## Homo sapiens CTRB1, Chymotrypsinogen B

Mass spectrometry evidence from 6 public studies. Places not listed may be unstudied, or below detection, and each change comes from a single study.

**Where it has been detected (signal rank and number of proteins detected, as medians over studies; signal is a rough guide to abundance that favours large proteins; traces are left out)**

• exocrine pancreas parenchyma — rank 28 of 5900 (1 study)
• pancreatic stroma — rank 200 of 5300 (1 study)
• pancreas — rank 380 of 2600 (5 studies, 60 to 1200)

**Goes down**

• neoplastic parenchyma vs histologically healthy acinar parenchyma [microdissected parenchymal regions of pancreas from pancreatic ductal adenocarcinoma patients]: 140x (n=9)
• pancreatoblastoma vs normal [formalin-fixed paraffin-embedded pancreas tissue from people]: quantified only in normal (n=9)
• pancreatic ductal adenocarcinoma vs normal [formalin-fixed paraffin-embedded pancreas tissue from people]: quantified only in normal (n=9)